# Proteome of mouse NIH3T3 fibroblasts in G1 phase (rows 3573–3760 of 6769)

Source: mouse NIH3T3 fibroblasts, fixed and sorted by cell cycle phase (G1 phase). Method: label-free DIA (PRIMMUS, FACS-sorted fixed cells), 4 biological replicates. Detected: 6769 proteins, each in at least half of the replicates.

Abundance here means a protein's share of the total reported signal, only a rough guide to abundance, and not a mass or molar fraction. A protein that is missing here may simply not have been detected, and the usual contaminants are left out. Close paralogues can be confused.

Plin2 [P43883]: 26 ppm; Cwc27 [Q3TKY6]: 26 ppm; Abhd16a [Q9Z1Q2]: 26 ppm; E2f4 [Q8R0K9]: 26 ppm; Ppme1 [Q8BVQ5]: 26 ppm; Exoc8 [Q6PGF7]: 26 ppm; Klhdc4 [Q921I2]: 26 ppm; Timm22 [Q9CQ85]: 26 ppm; Chmp1b1 [Q99LU0]: 26 ppm; Inpp1 [P49442]: 26 ppm; Syne3 [Q4FZC9]: 26 ppm; Mcm3ap [Q9WUU9]: 26 ppm; Cemip2 [Q5FWI3]: 26 ppm; Tsr2 [Q8C8T8]: 26 ppm, detected in 3 of 4.
Pik3c2a [Q61194]: 26 ppm; Smad4 [P97471]: 26 ppm; Rasa4 [Q6PFQ7]: 26 ppm; Gcdh [Q60759]: 26 ppm; Tacc1 [Q6Y685]: 26 ppm; Oxa1l [Q8BGA9]: 26 ppm; Antxr2 [Q6DFX2]: 26 ppm; Ifngr1 [P15261]: 26 ppm, detected in 3 of 4; Bltp3b [A2RSJ4]: 26 ppm; Kif21b [Q9QXL1]: 26 ppm; Erf [P70459]: 26 ppm; Ethe1 [Q9DCM0]: 26 ppm; Ypel5 [P62700]: 26 ppm; Ndufa10 [Q99LC3]: 26 ppm.
Spc25 [Q3UA16]: 26 ppm; Htt [P42859]: 26 ppm; Gtf3c2 [Q8BL74]: 26 ppm; Arfgef2 [A2A5R2]: 26 ppm; Nfix [P70257]: 26 ppm; Ivns1abp [Q920Q8]: 26 ppm; Luzp1 [Q8R4U7]: 26 ppm; Cog7 [Q3UM29]: 26 ppm; Qtrt2 [B8ZXI1]: 26 ppm; Tia1 [P52912]: 26 ppm; Mpp1 [P70290]: 26 ppm; Rassf1 [Q99MK9]: 26 ppm, detected in 3 of 4; Fam91a1 [Q3UVG3]: 26 ppm; Mfsd5 [Q921Y4]: 26 ppm.
Ints11 [Q9CWS4]: 26 ppm; Ikbkg [O88522]: 26 ppm; Col5a1 [O88207]: 26 ppm; Sec14l1 [A8Y5H7]: 26 ppm; Ctdsp1 [P58466]: 26 ppm; Ptx3 [P48759]: 26 ppm; Pik3r1 [P26450]: 26 ppm; Pde6d [O55057]: 26 ppm; Osbpl11 [Q8CI95]: 26 ppm; UPF0235 protein C15orf40 homolog (Q9CRC3): 26 ppm; Dis3l2 [Q8CI75]: 26 ppm; Epn2 [Q8CHU3]: 26 ppm; Mrpl10 [Q3TBW2]: 26 ppm; Syvn1 [Q9DBY1]: 26 ppm.
Ttc39b [Q8BYY4]: 26 ppm; Zwint [Q9CQU5]: 26 ppm; Cnot11 [Q9CWN7]: 26 ppm; Ptpn14 [Q62130]: 25 ppm; Ppp1r14b [Q62084]: 25 ppm; Trim35 [Q8C006]: 25 ppm; Zfp809 [G3X9G7]: 25 ppm, detected in 2 of 4; Apool [Q78IK4]: 25 ppm; Ccnt1 [Q9QWV9]: 25 ppm; Pole [Q9WVF7]: 25 ppm; Chmp6 [P0C0A3]: 25 ppm; Spin1 [Q61142]: 25 ppm; Dera [Q91YP3]: 25 ppm; Wdr89 [Q9D0R9]: 25 ppm.
Prune1 [Q8BIW1]: 25 ppm; UPF0461 protein C5orf24 homolog (Q80X32): 25 ppm; Ndufa2 [Q9CQ75]: 25 ppm; Pcbd2 [Q9CZL5]: 25 ppm; Dap [Q91XC8]: 25 ppm; Eya3 [P97480]: 25 ppm; Septin10 [Q8C650]: 25 ppm; Vcan [Q62059]: 25 ppm; Tmem161a [Q8VCA6]: 25 ppm, detected in 3 of 4; Fam193a [Q8CGI1]: 25 ppm; Rprd2 [Q6NXI6]: 25 ppm; Vti1a [O89116]: 25 ppm; Rabl3 [Q9D4V7]: 25 ppm; Ehmt2 [Q9Z148]: 25 ppm.
Kif4 [P33174]: 25 ppm; Agpat4 [Q8K4X7]: 25 ppm; Baz1a [O88379]: 25 ppm; Cdc6 [O89033]: 25 ppm, detected in 3 of 4; Ano10 [Q8BH79]: 25 ppm; Trappc2l [Q9JME7]: 25 ppm; Ndufs4 [Q9CXZ1]: 25 ppm; Med24 [Q99K74]: 25 ppm; Pmvk [Q9D1G2]: 25 ppm; Mrpl44 [Q9CY73]: 25 ppm; Pals1 [Q9JLB2]: 25 ppm; Sqle [P52019]: 25 ppm; Cdkn2aipnl [Q9D211]: 25 ppm; Gfer [P56213]: 25 ppm.
Cic [Q924A2]: 25 ppm; Mrc2 [Q64449]: 25 ppm; Plcd1 [Q8R3B1]: 25 ppm; Aldh6a1 [Q9EQ20]: 25 ppm; Stxbp3 [Q60770]: 25 ppm; Gamt [O35969]: 25 ppm; Fam133b [Q9CVI2]: 25 ppm; Smarcad1 [Q04692]: 25 ppm; Foxk2 [Q3UCQ1]: 25 ppm; Dyrk1a [Q61214]: 25 ppm; Gphn [Q8BUV3]: 25 ppm; Vps13a [Q5H8C4]: 25 ppm; Ppig [A2AR02]: 25 ppm; Pip5k1a [P70182]: 25 ppm.
Pus7l [Q8CE46]: 25 ppm; Ints5 [Q8CHT3]: 25 ppm; Safb2 [Q80YR5]: 25 ppm; R3hcc1l [Q8BJM3]: 25 ppm; Uri1 [Q3TLD5]: 25 ppm; Gk [Q64516]: 25 ppm; Akap13 [E9Q394]: 25 ppm; Znf512 [Q69Z99]: 25 ppm; Cog3 [Q8CI04]: 25 ppm; Numb [Q9QZS3]: 25 ppm, detected in 3 of 4; Maea [Q4VC33]: 25 ppm; Pdzd8 [B9EJ80]: 25 ppm; Saa3 [P04918]: 25 ppm, detected in 2 of 4; Pals2 [Q9JLB0]: 25 ppm.
Alg2 [Q9DBE8]: 25 ppm; Gins2 [Q9D600]: 25 ppm; Gadd45gip1 [Q9CR59]: 25 ppm; Pkn1 [P70268]: 25 ppm; Axl [Q00993]: 25 ppm; Gpatch11 [Q3UFS4]: 25 ppm; Pacsin3 [Q99JB8]: 25 ppm; Pip4k2b [Q80XI4]: 25 ppm; Ptp4a1 [Q63739]: 25 ppm; Alkbh5 [Q3TSG4]: 25 ppm; Cdc34 [Q8CFI2]: 25 ppm; Smyd3 [Q9CWR2]: 25 ppm; Nelfb [Q8C4Y3]: 25 ppm; Commd3 [Q63829]: 25 ppm.
Plekho2 [Q8K124]: 25 ppm; Igsf8 [Q8R366]: 25 ppm; Thada [A8C756]: 25 ppm; Dars2 [Q8BIP0]: 25 ppm; Pphln1 [Q8K2H1]: 25 ppm; Gramd4 [Q8CB44]: 25 ppm; Slc39a11 [Q8BWY7]: 25 ppm; Anapc16 [Q9CPV2]: 25 ppm; Akt1s1 [Q9D1F4]: 25 ppm; Prrc2b [Q7TPM1]: 25 ppm; Nme7 [Q9QXL8]: 25 ppm; Glrx5 [Q80Y14]: 25 ppm; Agfg2 [Q80WC7]: 25 ppm; Mrps14 [Q9CR88]: 24 ppm.
Prpf39 [Q8K2Z2]: 24 ppm; Plxna1 [P70206]: 24 ppm; Itm2b [O89051]: 24 ppm; Septin6 [Q9R1T4]: 24 ppm; Rpp25l [Q99JH1]: 24 ppm; Carhsp1 [Q9CR86]: 24 ppm; Kif11 [Q6P9P6]: 24 ppm; Fam32a [Q9CR80]: 24 ppm; Gns [Q8BFR4]: 24 ppm; Uqcrh [P99028]: 24 ppm; Mars2 [Q499X9]: 24 ppm; Arsb [P50429]: 24 ppm; Ccnh [Q61458]: 24 ppm; Eif4g3 [Q80XI3]: 24 ppm.
Obsl1 [D3YYU8]: 24 ppm; Ppt2 [O35448]: 24 ppm; Atn1 [O35126]: 24 ppm; Ndufs8 [Q8K3J1]: 24 ppm; Exosc7 [Q9D0M0]: 24 ppm; Psmc3ip [O35047]: 24 ppm; Exosc6 [Q8BTW3]: 24 ppm; Fibp [Q9JI19]: 24 ppm; Tbk1 [Q9WUN2]: 24 ppm; Synj2bp [Q9D6K5]: 24 ppm; Ubxn8 [Q9QZ49]: 24 ppm; Cpox [P36552]: 24 ppm; Tfdp1 [Q08639]: 24 ppm; Dguok [Q9QX60]: 24 ppm.
Gpc4 [P51655]: 24 ppm; Ift25 [Q9D6H2]: 24 ppm; Suz12 [Q80U70]: 24 ppm; Glmn [Q8BZM1]: 24 ppm; Cers6 [Q8C172]: 24 ppm; Uvrag [Q8K245]: 24 ppm.